== Sus scrofa TNNC1 Troponin C, slow skeletal and cardiac muscles ==

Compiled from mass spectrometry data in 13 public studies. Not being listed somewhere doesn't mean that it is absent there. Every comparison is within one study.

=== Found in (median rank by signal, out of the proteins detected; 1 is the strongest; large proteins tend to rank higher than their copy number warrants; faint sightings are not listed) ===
- heart; no. 6 of 1400 (1 study)
- heart left ventricle; no. 28 of 2400 (2 studies, 27 to 28)
- fermented sausage (Sus scrofa with Lactococcus lactis); no. 29 of 1900 (1 study)
- skeletal muscle; no. 20 of 780 (1 study)
- heart; no. 33 of 1700 (3 studies, 22 to 110)
- left ventricle; no. 71 of 5000 (1 study)
- right ventricle; no. 72 of 5000 (1 study)
- longissimus dorsi muscle; no. 100 of 5100 (1 study)
- right atrium; no. 110 of 5200 (1 study)
- left atrium; no. 130 of 5200 (1 study)
- skeletal muscle; no. 82 of 1800 (4 studies, 51 to 89)
- skeletal muscle (thigh); no. 110 of 1700 (1 study)
- biceps femoris muscle; no. 98 of 910 (1 study)
- skeletal muscle (upper arm); no. 140 of 1600 (1 study)
- triceps brachii muscle; no. 110 of 950 (1 study)
- vocal fold; no. 290 of 1600 (1 study)

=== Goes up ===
- 6 months vs 0 months old, large-body Lijiang pigs, in longissimus dorsi muscle of large-body Lijiang pigs: 2.9-fold (n=3)
- differentiated vs proliferating, DMD, in satellite cells isolated from skeletal muscle of 3-day-old pigs and expanded in culture: 4.7-fold (n=4)

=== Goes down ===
- DMD exon 52 deletion vs wild type, younger than 1 week, in skeletal muscle of domestic pigs: 3.8-fold (n=4)
- Duchenne muscular dystrophy model (DMD exon 52 deletion) vs wild type, in skeletal muscle (tibialis cranialis) of 3.5-month-old pigs: 5.4-fold (n=3)